## Vacuolar protein sorting-associated protein 28 homolog (Vps28) in Drosophila melanogaster [Q9V359]

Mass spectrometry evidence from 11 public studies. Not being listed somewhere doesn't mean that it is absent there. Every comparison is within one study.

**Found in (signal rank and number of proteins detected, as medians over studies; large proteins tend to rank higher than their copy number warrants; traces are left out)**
* S2R+ cells — no. 790 of 4200 (1 study)
* preblastoderm embryo extract — no. 1200 of 2500 (1 study)
* embryo — no. 1100 of 1600 (1 study)
* testis — no. 2600 of 5700 (1 study)
* whole body — no. 2900 of 4900 (2 studies, 1700 to 4100)
* head — no. 3300 of 5300 (3 studies, 2400 to 3900)

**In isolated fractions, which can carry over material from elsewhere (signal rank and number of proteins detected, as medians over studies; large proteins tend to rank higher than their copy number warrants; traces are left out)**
* S2 cells, lipid droplets — no. 540 of 4100 (1 study)
* L2-4 cells, cytoplasm — no. 860 of 3300 (1 study)
* L2-4 cells, chromatin — no. 1000 of 3400 (1 study)

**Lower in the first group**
* salm knockdown vs wild type, in indirect flight muscles of adult Drosophila melanogaster: 1.8x (n=2)

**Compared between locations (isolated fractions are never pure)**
* jump muscle vs flight muscle, in Drosophila melanogaster: 2.7x lower (n=2)